# Rattus norvegicus Histone deacetylase (Hdac5)

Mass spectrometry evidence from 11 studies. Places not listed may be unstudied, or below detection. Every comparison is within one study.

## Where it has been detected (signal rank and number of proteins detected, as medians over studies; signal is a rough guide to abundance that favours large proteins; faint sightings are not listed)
• frontal cortex; rank 2300 of 6700 (1 study)
• INS-1 cells; rank 2800 of 5000 (1 study)
• INS-1E cells; rank 4500 of 10000 (1 study)
• spinal cord; rank 3900 of 6700 (2 studies, 3800 to 4000)
• neurointermediate lobe of pituitary; rank 4300 of 7000 (1 study)
• hippocampus; rank 4800 of 8500 (2 studies, 4600 to 5100)

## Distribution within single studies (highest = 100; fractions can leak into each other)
• fractions of INS-1E cells: cytoplasm 100, whole 36, membranes 6, nucleus 6

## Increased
• membrane-enriched fraction of rat L6 myoblast cell line differentiated into myotubes; 3 days of differentiation vs undifferentiated myoblasts: 1.4× (n=3)
• membrane-enriched fraction of rat L6 myoblast cell line differentiated into myotubes; 7-day myotubes vs undifferentiated myoblasts: 1.7× (n=3)

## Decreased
• rat alveolar macrophage NR8383 cells; iE-DAP (24 h) vs untreated: 1.5× (n=4)
• spinal cord of adult Sprague-Dawley rats; cryoapplication spinal cord injury site vs intact (15 h): 1.9× (n=2)

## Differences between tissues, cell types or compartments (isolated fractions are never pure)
• Rattus norvegicus INS-1E cells; cytoplasm vs total lysate: 2.2× higher (n=3)
• Rattus norvegicus INS-1E cells; membrane fraction vs total lysate: 6.2× lower (n=3)
• Rattus norvegicus INS-1E cells; nucleus vs total lysate: 5.8× lower (n=3)

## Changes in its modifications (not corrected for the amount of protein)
• S484 phosphorylation (F1LM64): differentiated rat L6 myotubes; hyperosmotic stress vs untreated: 4× higher (n=3)